Title: XP_020952399.1, nuclear autoantigenic sperm protein isoform X1 in Sus scrofa

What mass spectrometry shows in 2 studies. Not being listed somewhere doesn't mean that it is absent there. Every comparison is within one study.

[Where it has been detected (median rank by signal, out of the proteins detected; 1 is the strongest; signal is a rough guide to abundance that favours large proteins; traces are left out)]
• muscle satellite cells | rank 590 of 2700 (1 study)
• heart | rank 630 of 1700 (1 study)

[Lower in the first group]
• satellite cells isolated from skeletal muscle of 3-day-old pigs and expanded in culture | differentiated vs proliferating, DMD | 2.6× (n=4)